Title: Proteome response of human THP-1 monocytic cells to interferon alpha

THP-1 human monocytic leukemia cells were exposed to 10 ng/mL interferon alpha for 16 hours and compared with untreated cells. Type I interferons signal through the JAK–STAT pathway, in which STAT1, STAT2 and IRF9 activate hundreds of interferon-stimulated genes that establish an antiviral state.

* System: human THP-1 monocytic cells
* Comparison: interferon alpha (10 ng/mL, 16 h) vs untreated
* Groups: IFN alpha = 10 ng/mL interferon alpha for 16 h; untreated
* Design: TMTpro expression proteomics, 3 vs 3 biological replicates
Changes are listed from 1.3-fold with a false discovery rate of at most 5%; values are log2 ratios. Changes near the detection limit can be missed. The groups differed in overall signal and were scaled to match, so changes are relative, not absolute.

Of 7058 proteins compared, 86 were higher and none lower in “IFN alpha” than in “untreated”.

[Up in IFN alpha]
Interferon-induced protein with tetratricopeptide repeats 3 (IFIT3): +2.4, 3/3 agree; Interferon-induced GTP-binding protein Mx1 (MX1): +2.4, 3/3 agree; 2'-5'-oligoadenylate synthase 2 (OAS2): +2.2, 3/3 agree; 2'-5'-oligoadenylate synthase 3 (OAS3): +2.1, 3/3 agree; E3 ubiquitin-protein ligase TRIM22 (TRIM22): +2.1, 3/3 agree; Interferon-stimulated gene 20 kDa protein (ISG20): +2.1, 3/3 agree; Antiviral innate immune response effector IFIT1 (IFIT1): +2.0, 3/3 agree; Interferon-induced protein with tetratricopeptide repeats 2 (IFIT2): +2.0, 3/3 agree; Interferon-induced protein with tetratricopeptide repeats 5 (IFIT5): +2.0, 3/3 agree; Sialoadhesin (SIGLEC1): +2.0, 3/3 agree; Ubiquitin-like protein ISG15 (ISG15): +1.9, 3/3 agree; Interferon-induced GTP-binding protein Mx2 (MX2): +1.8, 3/3 agree; Antiviral innate immune response receptor RIG-I (RIGI): +1.7, 3/3 agree; E3 ubiquitin-protein ligase DTX3L (DTX3L): +1.6, 3/3 agree; Interferon-induced helicase C domain-containing protein 1 (IFIH1): +1.6, 3/3 agree; Gamma-interferon-inducible protein 16 (IFI16): +1.5, 3/3 agree; 2'-5'-oligoadenylate synthase 1 (OAS1): +1.5, 3/3 agree; Epithelial-stromal interaction protein 1 (EPSTI1): +1.4, 3/3 agree; Interferon regulatory factor 7 (IRF7): +1.4, 3/3 agree; Protein mono-ADP-ribosyltransferase PARP14 (PARP14): +1.4, 3/3 agree.
Sterile alpha motif domain-containing protein 9-like (SAMD9L): +1.4, 3/3 agree; Ubiquitin/ISG15-conjugating enzyme E2 L6 (UBE2L6): +1.4, 3/3 agree; 2'-5'-oligoadenylate synthase-like protein (OASL): +1.4, 3/3 agree; Signal transducer and activator of transcription 1-alpha/beta (STAT1): +1.4, 3/3 agree; E3 ISG15--protein ligase HERC5 (HERC5): +1.4, 3/3 agree; Sp110 nuclear body protein (SP110): +1.3, 3/3 agree; Guanylate-binding protein 4 (GBP4): +1.3, 3/3 agree; UMP-CMP kinase 2, mitochondrial (CMPK2): +1.3, 3/3 agree; 3'-5' exoribonuclease HELZ2 (HELZ2): +1.3, 3/3 agree; XIAP-associated factor 1 (XAF1): +1.3, 3/3 agree; Signal transducer and activator of transcription 2 (STAT2): +1.2, 3/3 agree; Interferon-induced, double-stranded RNA-activated protein kinase (EIF2AK2): +1.2, 3/3 agree; Apolipoprotein L6 (APOL6): +1.1, 3/3 agree; E3 ubiquitin-protein ligase RNF213 (RNF213): +1.1, 3/3 agree; Sterile alpha motif domain-containing protein 9 (SAMD9): +1.1, 3/3 agree; Protein mono-ADP-ribosyltransferase PARP9 (PARP9): +1.0, 3/3 agree; Probable ATP-dependent RNA helicase DDX60 (DDX60): +1.0, 3/3 agree; Tripartite motif-containing protein 5 (TRIM5): +1.0, 3/3 agree; CD209 antigen (CD209): +0.9, 3/3 agree; Protein mono-ADP-ribosyltransferase PARP12 (PARP12): +0.9, 3/3 agree.
Nexilin (NEXN): +0.9, 3/3 agree; Antigen peptide transporter 1 (TAP1): +0.9, 3/3 agree; N-myc-interactor (NMI): +0.9, 3/3 agree; Nuclear body protein SP140-like protein (SP140L): +0.9, 3/3 agree; Protein PML (PML): +0.9, 3/3 agree; Cytosol aminopeptidase (LAP3): +0.9, 3/3 agree; FYVE, RhoGEF and PH domain-containing protein 2 (FGD2): +0.9, 3/3 agree; Antigen peptide transporter 2 (TAP2): +0.9, 3/3 agree; Protein mono-ADP-ribosyltransferase PARP10 (PARP10): +0.9, 3/3 agree; Probable ATP-dependent RNA helicase DDX60-like (DDX60L): +0.8, 3/3 agree; Galectin-9C (LGALS9C): +0.8, 3/3 agree; ATP-dependent RNA helicase DHX58 (DHX58): +0.8, 3/3 agree; Tripartite motif-containing protein 14 (TRIM14): +0.8, 3/3 agree; Bone marrow stromal antigen 2 (BST2): +0.8, 3/3 agree; Serine/threonine-protein kinase greatwall (MASTL): +0.8, 3/3 agree; Interferon regulatory factor 9 (IRF9): +0.7, 3/3 agree; Galectin-3-binding protein (LGALS3BP): +0.7, 3/3 agree; Interferon-induced 35 kDa protein (IFI35): +0.7, 3/3 agree; NEDD8 ultimate buster 1 (NUB1): +0.7, 3/3 agree; E3 ubiquitin-protein ligase TRIM21 (TRIM21): +0.7, 3/3 agree.
Apolipoprotein L2 (APOL2): +0.7, 3/3 agree; NAD kinase (NADK): +0.7, 3/3 agree; Apolipoprotein L1 (APOL1): +0.6, 3/3 agree; Cytosolic 5'-nucleotidase 3A (NT5C3A): +0.6, 3/3 agree; E3 ubiquitin/ISG15 ligase TRIM25 (TRIM25): +0.6, 3/3 agree; SPATS2-like protein (SPATS2L): +0.6, 3/3 agree; Interferon-induced transmembrane protein 1 (IFITM1): +0.6, 3/3 agree; Ubiquitin-like modifier-activating enzyme 7 (UBA7): +0.6, 3/3 agree; Polyribonucleotide nucleotidyltransferase 1, mitochondrial (PNPT1): +0.6, 3/3 agree; Torsin-1B (TOR1B): +0.5, 3/3 agree; Nuclear autoantigen Sp-100 (SP100): +0.5, 3/3 agree; Thymidine phosphorylase (TYMP): +0.5, 3/3 agree; Interleukin-1 receptor antagonist protein (IL1RN): +0.5, 3/3 agree; Alpha-soluble NSF attachment protein (NAPA): +0.5, 3/3 agree; Tryptophan--tRNA ligase, cytoplasmic (WARS1): +0.5, 3/3 agree; Ras-related protein Rab-8B (RAB8B): +0.4, 3/3 agree; Galectin-9 (LGALS9): +0.4, 3/3 agree; Nicotinamide phosphoribosyltransferase (NAMPT): +0.4, 3/3 agree; Caspase-4 (CASP4): +0.4, 3/3 agree; Optineurin (OPTN): +0.4, 3/3 agree.
EH domain-containing protein 4 (EHD4): +0.4, 3/3 agree; Ubiquitin carboxyl-terminal hydrolase 25 (USP25): +0.4, 3/3 agree; Double-stranded RNA-specific adenosine deaminase (ADAR): +0.4, 3/3 agree; Long-chain-fatty-acid--CoA ligase 1 (ACSL1): +0.4, 3/3 agree; Zinc finger protein 668 (ZNF668): +0.4, 3/3 agree; Major vault protein (MVP): +0.4, 3/3 agree.

The strongest increases are in classic interferon-stimulated gene products. These include the IFIT family, MX1 and MX2, the OAS enzymes, the RNA sensors RIG-I and MDA5 (IFIH1), and ISG15 together with its conjugating enzymes UBE2L6 and HERC5. STAT1 and IRF7, which amplify the response, also increase.